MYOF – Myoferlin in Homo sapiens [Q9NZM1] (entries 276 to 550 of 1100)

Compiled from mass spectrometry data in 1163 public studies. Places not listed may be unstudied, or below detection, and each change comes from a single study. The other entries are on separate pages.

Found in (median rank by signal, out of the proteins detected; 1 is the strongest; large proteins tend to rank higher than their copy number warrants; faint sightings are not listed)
• midbrain organoids — rank 410 of 6300 (1 study)
• A549-ACE2 cells (Homo sapiens with Severe acute respiratory syndrome coronavirus 2) — rank 390 of 5700 (3 studies, 61 to 980)
• MFM223 and MDA-MB-231 cells — rank 430 of 6900 (1 study)
• umbilical artery — rank 120 of 500 (1 study)
• infrarenal aorta — rank 250 of 2300 (1 study)
• IGROV1 cells — rank 380 of 5200 (1 study)
• esophagus — rank 280 of 2800 (6 studies, 150 to 1400)
• pancreatic neuroendocrine neoplasm — rank 450 of 7000 (1 study)
• amniotic fluid cells — rank 280 of 2700 (1 study)
• cholangiocytes — rank 470 of 7500 (1 study)
• WPMY-1 cells — rank 310 of 3100 (1 study)
• breast — rank 290 of 2600 (5 studies, 190 to 1000)
• SK-MEL-28 cells — rank 480 of 7000 (2 studies, 120 to 830)
• JHOC-5 cells — rank 470 of 6900 (2 studies, 310 to 640)
• uterine fluid — rank 280 of 2400 (1 study)
• liver endothelial cells — rank 520 of 8400 (1 study)
• head and neck squamous cell carcinoma tumor — rank 550 of 9200 (1 study)
• HUVEC — rank 450 of 6000 (7 studies, 32 to 750)
• brain endothelial cells — rank 540 of 8500 (1 study)
• H4 neuroglioma cells — rank 340 of 3500 (1 study)
• SK-N-SH cells — rank 340 of 3300 (1 study)
• lung endothelial cells — rank 540 of 8500 (1 study)
• N/TERT keratinocytes — rank 400 of 4700 (1 study)
• olfactory neuroepithelial cells — rank 320 of 2900 (1 study)
• iPSC-derived endothelial cells — rank 490 of 6700 (1 study)
• endothelial colony forming cells — rank 550 of 8300 (1 study)
• ACH-3P cells — rank 310 of 2600 (1 study)
• DKFZ-BT66 cells — rank 460 of 5700 (1 study)
• pancreatic stroma — rank 280 of 2000 (1 study)
• HK-2 cells (Homo sapiens with Severe acute respiratory syndrome coronavirus 2) — rank 410 of 4300 (1 study)
• glioma stem cells — rank 520 of 7000 (3 studies, 200 to 1300)
• testis — rank 470 of 5700 (1 study)
• SK-N-SH cells (Homo sapiens with West Nile virus) — rank 350 of 3200 (1 study)
• muscle-tendon tissue — rank 340 of 3000 (1 study)
• SaOS-2 cells — rank 460 of 5400 (2 studies, 140 to 780)
• EBC-1 cells — rank 440 of 5000 (2 studies, 360 to 530)
• soleus muscle — rank 480 of 5800 (1 study)
• kidney tubulointerstitium — rank 530 of 6800 (1 study)
• HMC3 cells — rank 580 of 8100 (2 studies, 470 to 690)
• LS1034 cells — rank 570 of 7900 (1 study)
• kidney endothelial cells — rank 600 of 8500 (1 study)
• MCF7-TR cells — rank 230 of 1300 (1 study)
• astrocytes — rank 410 of 4000 (3 studies, 35 to 580)
• blood outgrowth endothelial cells — rank 600 of 8300 (1 study)
• adipocytes — rank 400 of 3700 (2 studies, 110 to 690)
• SK-N-SH cells (Homo sapiens with Japanese encephalitis virus) — rank 380 of 3200 (1 study)
• cardiac endothelial cells — rank 610 of 8400 (1 study)
• fibroblastic foci — rank 300 of 2000 (2 studies, 190 to 410)
• Ishikawa cells — rank 490 of 5400 (2 studies, 430 to 550)
• epidermis — rank 310 of 2100 (4 studies, 180 to 390)
• EGI-1 cells — rank 520 of 5800 (1 study)
• Burkitt lymphoma tumor — rank 480 of 4900 (1 study)
• KGN cells — rank 440 of 4100 (3 studies, 110 to 510)
• OVSAHO cells — rank 490 of 5000 (1 study)
• breast tumor — rank 430 of 3700 (8 studies, middle half 300 to 540)
• A375R cells — rank 530 of 5600 (1 study)
• visceral adipose tissue — rank 350 of 2400 (2 studies, 320 to 370)
• meninges — rank 380 of 2800 (2 studies, 250 to 500)
• RCC4 cells — rank 570 of 6300 (1 study)
• small airway — rank 370 of 2600 (1 study)
• H1688 cells — rank 340 of 2200 (1 study)
• cardiac fibroblasts — rank 410 of 3200 (2 studies, 100 to 720)
• HCC827 cells — rank 480 of 4500 (2 studies, 98 to 870)
• IMR-90 cells — rank 620 of 7500 (1 study)
• myoblasts (Homo sapiens with Zika virus) — rank 420 of 3300 (1 study)
• SK-OV-3 cells — rank 480 of 4400 (4 studies, 400 to 700)
• bone marrow mesenchymal progenitor cells — rank 430 of 3500 (1 study)
• ReN-derived astrocytes — rank 350 of 2300 (1 study)
• A375 cells — rank 550 of 5600 (14 studies, middle half 170 to 1100)
• oral squamous cell carcinoma — rank 500 of 4600 (1 study)
• metastatic pancreatic ductal adenocarcinoma tumor — rank 630 of 7000 (1 study)
• glomerulus — rank 330 of 1800 (4 studies, 170 to 1100)
• LPS141 cells — rank 630 of 6600 (1 study)
• PNT1A cells — rank 570 of 5300 (1 study)
• 143B cells — rank 520 of 4500 (1 study)
• medulla-derived Silk-Ovarioids — rank 190 of 580 (1 study)
• cortex-derived Silk-Ovarioids — rank 190 of 580 (1 study)
• AGS cells — rank 570 of 5300 (3 studies, 150 to 600)
• colon submucosa/wall — rank 430 of 3000 (1 study)
• MCF7 cells — rank 510 of 4200 (37 studies, middle half 150 to 780)
• MCF10A cells — rank 540 of 4500 (10 studies, middle half 510 to 830)
• H1299 cells — rank 680 of 7300 (3 studies, 430 to 1300)
• Patu-T cells — rank 430 of 2800 (1 study)
• Caco-2 cells — rank 590 of 5200 (5 studies, 110 to 1600)
• OCI-AML3 cells — rank 540 of 4300 (3 studies, 490 to 2500)
• neuroepithelial stem cells — rank 470 of 3200 (1 study)
• iPSC-derived macrophages — rank 570 of 4500 (4 studies, 360 to 2200)
• MEL202 R625G-DEG cells — rank 750 of 7900 (1 study)
• urinary bladder — rank 470 of 3100 (2 studies, 110 to 830)
• keratinocytes — rank 540 of 4000 (5 studies, 340 to 1100)
• NCI-H23 cells — rank 630 of 5400 (2 studies, 500 to 760)
• patient-derived tumoroids — rank 700 of 6600 (1 study)
• OVCAR-8 cells — rank 680 of 6000 (3 studies, 65 to 760)
• PSN1 cells — rank 820 of 8900 (1 study)
• CaOV3 cells — rank 620 of 5000 (1 study)
• limbal epithelial stem cells — rank 560 of 4100 (1 study)
• SK-MEL-147 cells — rank 790 of 8000 (1 study)
• H1975 cells — rank 490 of 3000 (1 study)
• iPSC-derived microglia — rank 620 of 4800 (4 studies, 68 to 810)
• Caki-1 cells — rank 420 of 2200 (3 studies, 170 to 630)
• myoblasts — rank 460 of 2700 (2 studies, 420 to 510)
• thoracic aorta — rank 740 of 6800 (1 study)
• colorectal tumor — rank 580 of 4000 (5 studies, 430 to 1600)
• oral squamous cell carcinoma tissue — rank 380 of 1700 (1 study)
• DLD-1 cells — rank 560 of 3800 (9 studies, middle half 470 to 660)
• air-liquid interface bronchial epithelial cultures (Homo sapiens with Rhinovirus C) — rank 410 of 1900 (1 study)
• inner annulus fibrosus — rank 300 of 970 (1 study)
• epidermal keratinocytes — rank 530 of 2900 (3 studies, 100 to 590)
• BLM cells — rank 860 of 7700 (1 study)
• femoral artery — rank 590 of 3600 (1 study)
• liver spheroids — rank 760 of 5900 (1 study)
• BT-474 cells — rank 760 of 5800 (4 studies, 120 to 3000)
• LX-2 cells — rank 850 of 7300 (2 studies, 660 to 1000)
• HGEK-16 gingival keratinocytes (Homo sapiens with Aggregatibacter aphrophilus) — rank 570 of 3300 (1 study)
• glomeruli — rank 400 of 1600 (3 studies, 270 to 1400)
• QH cells — rank 600 of 3500 (1 study)
• SW480 cells — rank 820 of 6500 (9 studies, middle half 680 to 1700)
• lung — rank 560 of 3100 (11 studies, middle half 280 to 760)
• CuFi-5 cells — rank 620 of 3700 (1 study)
• 786-O cells — rank 340 of 1100 (2 studies, 290 to 380)
• skin — rank 600 of 3400 (11 studies, middle half 350 to 870)
• SW620 cells — rank 730 of 5000 (6 studies, 250 to 1500)
• cardiac microtissue — rank 590 of 3300 (1 study)
• A431 cells — rank 810 of 6200 (4 studies, 720 to 1400)
• prostate cancer organoids — rank 880 of 7100 (1 study)
• coronary artery endothelial cells — rank 650 of 3900 (4 studies, 27 to 1100)
• HGEK-16 gingival keratinocytes (Homo sapiens with Aggregatibacter aphrophilus with Aggregatibacter actinomycetemcomitans) — rank 610 of 3300 (1 study)
• HGEK-16 gingival keratinocytes — rank 590 of 3100 (1 study)
• neuroblastoma cells — rank 300 of 800 (1 study)
• pancreatic duct-like organoids — rank 770 of 5200 (2 studies, 640 to 900)
• colon mucosa — rank 660 of 3700 (4 studies, 500 to 820)
• THP-1 cells (Homo sapiens with Mycobacterium marinum) — rank 600 of 3100 (1 study)
• HSC-6 cells — rank 620 of 3200 (1 study)
• dermis — rank 520 of 2300 (3 studies, 260 to 530)
• 1411H cells — rank 500 of 2100 (1 study)
• OVCAR-3 cells — rank 950 of 7300 (3 studies, 870 to 1100)
• myotubes — rank 560 of 2500 (3 studies, 220 to 580)
• arterial media — rank 290 of 670 (1 study)
• HGEK-16 gingival keratinocytes (Homo sapiens with Aggregatibacter actinomycetemcomitans) — rank 650 of 3300 (1 study)
• liver metastasis — rank 950 of 7000 (1 study)
• embryoid bodies — rank 1100 of 9500 (1 study)
• naive B cells — rank 500 of 1800 (1 study)
• KBM-7 cells — rank 1000 of 7500 (1 study)
• UPMM2 cells — rank 640 of 3000 (1 study)
• thyroid gland — rank 760 of 4000 (3 studies, 260 to 940)
• cytotrophoblast progenitor cells — rank 650 of 2900 (1 study)
• SNU-387 cells — rank 960 of 6300 (2 studies, 690 to 1200)
• MSTO-211H spheroids — rank 230 of 360 (1 study)
• left atrium — rank 880 of 5300 (1 study)
• NP/inner annulus fibrosus — rank 380 of 990 (1 study)
• KM12SM cells — rank 990 of 6700 (1 study)
• maternal-fetal contact region — rank 420 of 1200 (1 study)
• WM239A cells — rank 1000 of 7200 (1 study)
• NIH:OVCAR-3 cells — rank 860 of 4900 (1 study)
• HK-2 cells — rank 840 of 4600 (2 studies, 630 to 1000)
• AC16 cells — rank 1000 of 6500 (2 studies, 960 to 1000)
• white matter — rank 1000 of 6900 (1 study)
• circulating osteoprogenitor cells — rank 670 of 2900 (1 study)
• pancreatic stellate cells — rank 660 of 2800 (2 studies, 430 to 890)
• DAOY cells — rank 980 of 5900 (2 studies, 380 to 1600)
• intermediate monocytes — rank 820 of 4100 (1 study)
• alveoli — rank 480 of 1400 (1 study)
• epithelial cells — rank 690 of 2900 (1 study)
• jejunal enteroids — rank 1100 of 6700 (1 study)
• LN-18 cells — rank 610 of 2300 (1 study)
• H1944 cells — rank 670 of 2700 (1 study)
• HT-1080 cells — rank 920 of 5000 (5 studies, 180 to 1400)
• skin organoid epidermis — rank 1100 of 7100 (1 study)
• embryo — rank 450 of 1200 (1 study)
• bronchoalveolar lavage fluid — rank 740 of 3200 (2 studies, 280 to 1200)
• peripheral blood mononuclear cells — rank 1000 of 6300 (3 studies, 480 to 3900)
• transplanted colon organoids — rank 900 of 4700 (1 study)
• intrahepatic cholangiocarcinoma cell lines — rank 680 of 2700 (1 study)
• bone marrow plasma cells — rank 1000 of 5900 (1 study)
• SW48 cells — rank 780 of 3400 (1 study)
• KURAMOCHI cells — rank 960 of 5100 (1 study)
• exocrine pancreas parenchyma — rank 670 of 2500 (1 study)
• kidney cortex — rank 930 of 4600 (2 studies, 400 to 1500)
• microglia — rank 1200 of 7200 (1 study)
• THP-1 macrophages — rank 1000 of 5500 (7 studies, 150 to 2300)
• colon organoids — rank 800 of 3300 (3 studies, 46 to 1200)
• KM12C cells — rank 1100 of 6800 (1 study)
• menstrual blood-derived mesenchymal stem cells — rank 490 of 1300 (1 study)
• lung airway cells — rank 530 of 1500 (1 study)
• OV231 cells — rank 1200 of 7200 (1 study)
• kidney — rank 870 of 3900 (5 studies, 420 to 1600)
• HT-29 cells — rank 1200 of 7100 (6 studies, 130 to 3100)
• alveolar type 2 epithelial cells — rank 720 of 2600 (1 study)
• HFE cells — rank 580 of 1700 (1 study)
• SK-MEL-2 cells — rank 1200 of 6600 (1 study)
• colon — rank 950 of 4400 (7 studies, 110 to 1600)
• articular chondrocytes — rank 910 of 4000 (2 studies, 470 to 1400)
• tumor-associated macrophages — rank 990 of 4700 (2 studies, 210 to 1800)
• HCC1937 cells — rank 930 of 4100 (1 study)
• olfactory mucosa — rank 850 of 3300 (1 study)
• ileum — rank 880 of 3500 (1 study)
• carotid artery — rank 690 of 2200 (1 study)
• colon goblet cells — rank 1200 of 6800 (1 study)
• heart left ventricle — rank 1200 of 6800 (2 studies, 1100 to 1300)
• Huh7 cells — rank 1300 of 7300 (8 studies, middle half 730 to 2000)
• gingival epithelial cells — rank 500 of 1100 (1 study)
• lung alveoli — rank 620 of 1700 (1 study)
• right atrium — rank 1100 of 5200 (2 studies, 970 to 1200)
• monocytes (Homo sapiens with Zika virus) — rank 800 of 2800 (1 study)
• intracellular in epithelial cells (Pseudomonas aeruginosa with Homo sapiens) — rank 980 of 4200 (1 study)
• U2OS cells — rank 1200 of 5900 (16 studies, middle half 830 to 1900)
• placenta — rank 620 of 1600 (3 studies, 560 to 1700)
• granulosa cells — rank 990 of 4000 (4 studies, 710 to 1400)
• GSC456 glioblastoma stem cells — rank 1300 of 7000 (1 study)
• A431/CCKBR cells — rank 940 of 3500 (1 study)
• mural thrombus — rank 660 of 1700 (1 study)
• monocytes — rank 860 of 2900 (4 studies, 380 to 1300)
• articular cartilage — rank 990 of 3800 (2 studies, 250 to 1700)
• SCC-25 cells — rank 920 of 3300 (1 study)
• thyroid — rank 740 of 2100 (2 studies, 270 to 1200)
• bone marrow-derived mesenchymal stromal cells — rank 420 of 650 (1 study)
• choroid plexus organoids — rank 1300 of 6300 (1 study)
• RT-112 cells — rank 840 of 2600 (2 studies, 16 to 1700)
• BT-20 cells — rank 1300 of 6000 (2 studies, 480 to 2100)
• subcutaneous adipose tissue — rank 1000 of 3900 (3 studies, 290 to 1100)
• BeWo b30 cells — rank 1100 of 4000 (1 study)
• iPSC-derived skeletal muscle cells — rank 570 of 1200 (1 study)
• melanoma — rank 1400 of 7300 (3 studies, 320 to 5000)
• aortic valve — rank 1100 of 3800 (1 study)
• mature scar — rank 640 of 1400 (1 study)
• adrenal gland — rank 1400 of 6300 (3 studies, 780 to 1400)
• breast lobules — rank 520 of 900 (1 study)
• colorectal adenoma — rank 1200 of 5200 (2 studies, 1200 to 1300)
• BEAS-2B cells — rank 880 of 2500 (3 studies, 610 to 1600)
• colon cancer cells — rank 1400 of 6100 (1 study)
• kidney tubules — rank 1200 of 5000 (1 study)
• cartilage chondrocytes — rank 1000 of 3100 (1 study)
• THP-1 cells (Homo sapiens with Semliki Forest virus) — rank 1300 of 4900 (1 study)
• paraganglioma — rank 1100 of 3500 (1 study)
• SK-MEL-239 cells — rank 1300 of 4700 (1 study)
• pluripotent stem cells — rank 1400 of 5600 (1 study)
• HMEC-1 cells — rank 1100 of 3300 (1 study)
• intervertebral disc (Homo sapiens with Mycobacterium tuberculosis) — rank 690 of 1400 (1 study)
• prostate — rank 930 of 2500 (3 studies, 740 to 1300)
• MM6 cells — rank 1400 of 5900 (1 study)
• 22Rv1 cells — rank 1500 of 5900 (4 studies, 100 to 4500)
• Ewing sarcoma xenograft tumors (Homo sapiens with Mus musculus) — rank 1400 of 5600 (1 study)
• endometrial organoids — rank 620 of 1100 (1 study)
• anus — rank 960 of 2600 (1 study)
• UMRC-2 cells — rank 940 of 2400 (1 study)
• outer annulus fibrosus — rank 750 of 1500 (1 study)
• esophageal epithelium — rank 970 of 2500 (1 study)
• THP-1 cells — rank 1400 of 5100 (13 studies, middle half 1100 to 3300)
• stem cell-derived cardiomyocyte aggregates — rank 1200 of 4000 (1 study)
• glioblastoma tumor — rank 1100 of 3100 (1 study)
• appendix — rank 910 of 2000 (1 study)
• pancreas — rank 1600 of 6300 (2 studies, 770 to 2500)
• intestinal organoid monolayers (Homo sapiens with microbial community) — rank 1600 of 6300 (1 study)
• UPMM3 cells — rank 1200 of 3200 (1 study)
• monocyte-derived mature dendritic cells (Homo sapiens with Human alphaherpesvirus 2) — rank 1300 of 3900 (1 study)
• skeletal muscle fibers — rank 1100 of 2800 (2 studies, 590 to 1700)
• differentiated neurons — rank 1200 of 3200 (1 study)
• trophectoderm-like cells — rank 2000 of 8600 (1 study)
• medulloblastoma — rank 1900 of 7700 (2 studies, 1200 to 2600)
• tear fluid — rank 1200 of 3100 (3 studies, 410 to 2000)
• ocular surface — rank 860 of 1600 (1 study)
• Huh1 cells — rank 1700 of 5900 (2 studies, 970 to 2400)
• monocyte-derived mature dendritic cells (Homo sapiens with Human alphaherpesvirus 1) — rank 1400 of 3900 (1 study)
• sperm — rank 1400 of 4000 (7 studies, 87 to 2900)
• monocyte-derived mature dendritic cells — rank 1400 of 3900 (1 study)
• anterior lens capsule — rank 1600 of 5500 (1 study)
• Hs68 cells — rank 760 of 1200 (1 study)
• trigeminal ganglion — rank 1100 of 2300 (1 study)
• Huh7 cells (Homo sapiens with Severe acute respiratory syndrome coronavirus 2) — rank 1700 of 5900 (2 studies, 150 to 3300)
• iPSC-derived neural cells — rank 2100 of 8300 (1 study)
• AML blasts — rank 1700 of 5800 (2 studies, 1300 to 2200)
• CD8+ T cells — rank 950 of 1700 (2 studies, 860 to 1000)
• distal colon — rank 920 of 1600 (1 study)
• iPSC-derived cardiomyocytes — rank 1600 of 4600 (8 studies, middle half 1400 to 2200)
• epidermis of skin equivalent — rank 1400 of 3700 (1 study)